## Homo sapiens TRPC6 Short transient receptor potential channel 6

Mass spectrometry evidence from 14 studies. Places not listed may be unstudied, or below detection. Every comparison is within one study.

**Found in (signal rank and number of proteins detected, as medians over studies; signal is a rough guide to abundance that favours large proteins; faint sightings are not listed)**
- blood platelets  rank 1200 of 2600 (4 studies, 520 to 1400)
- platelets  rank 1500 of 3500 (4 studies, 970 to 1800)
- peripheral blood mononuclear cells  rank 3400 of 6500 (2 studies, 2800 to 4100)
- occipital artery  rank 2800 of 4200 (1 study)

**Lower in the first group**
- gefitinib-resistant HCC827/GR vs parental HCC827, in human HCC827 lung adenocarcinoma cells: quantified only in HCC827 parental (n=3)
- squamous cell carcinoma vs adenocarcinoma, in early-stage non-small cell lung cancer tumours: 1.4-fold (n=32)
- large cell carcinoma vs adenocarcinoma, in early-stage non-small cell lung cancer tumours: 1.5-fold (n=22)
- large cell neuroendocrine carcinoma vs adenocarcinoma, in early-stage non-small cell lung cancer tumours: 1.5-fold (n=10)

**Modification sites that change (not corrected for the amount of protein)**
- S815 phosphorylation (Q9Y210): CRP-XL (10 µg/ml, 5 min) vs resting, in washed blood platelets from healthy adult volunteers: 1.4-fold lower (n=5)
- S815 phosphorylation (Q9Y210): 1 day vs 0 min of differentiation, in human pluripotent stem cells differentiating into cerebral organoids: 1.7-fold lower (n=4)
- S815 phosphorylation (Q9Y210): 4 days vs 0 min of differentiation, in human pluripotent stem cells differentiating into cerebral organoids: 3.9-fold lower (n=4)
- S815 phosphorylation (Q9Y210): 8 days vs 0 min of differentiation, in human pluripotent stem cells differentiating into cerebral organoids: 4-fold lower (n=4)
- S839 phosphorylation (Q9Y210): CRP-XL (10 µg/ml, 5 min) vs resting, in washed blood platelets from healthy adult volunteers: 2-fold lower (n=5)